Title: DYNLL1, Dynein light chain 1, cytoplasmic in Bos taurus

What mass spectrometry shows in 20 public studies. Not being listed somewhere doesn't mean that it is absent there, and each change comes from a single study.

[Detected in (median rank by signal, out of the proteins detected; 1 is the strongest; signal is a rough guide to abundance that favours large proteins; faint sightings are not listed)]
8-12 cell embryo  #48 of 1600 (1 study)
oocytes  #54 of 700 (2 studies, 46 to 63)
4-6 cell embryo  #120 of 1600 (1 study)
embryo  #130 of 1700 (1 study)
sperm  #130 of 1700 (3 studies, 120 to 250)
granulosa cells  #250 of 4100 (1 study)
blastocyst  #190 of 2200 (2 studies, 56 to 320)
testis  #770 of 4400 (1 study)
cumulus cells  #560 of 2100 (1 study)
corpus luteum  #790 of 1700 (1 study)
rumen epithelium  #1200 of 3000 (1 study)
arcuate nucleus  #1900 of 4300 (1 study)
myoblasts  #2400 of 4800 (1 study)
kidney  #3500 of 5200 (1 study)

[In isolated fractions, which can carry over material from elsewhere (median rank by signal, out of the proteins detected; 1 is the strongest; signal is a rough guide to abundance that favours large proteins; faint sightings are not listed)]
uterine fluid, extracellular vesicles  #490 of 2100 (1 study)
rod outer segments, membranes  #730 of 2900 (1 study)
oviduct, decellularized extracellular matrix  #720 of 2500 (1 study)
heart, mitochondria  #930 of 3500 (1 study)

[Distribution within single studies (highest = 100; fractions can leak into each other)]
8-12 cell embryo 100, 4-6 cell embryo 53, blastocyst 29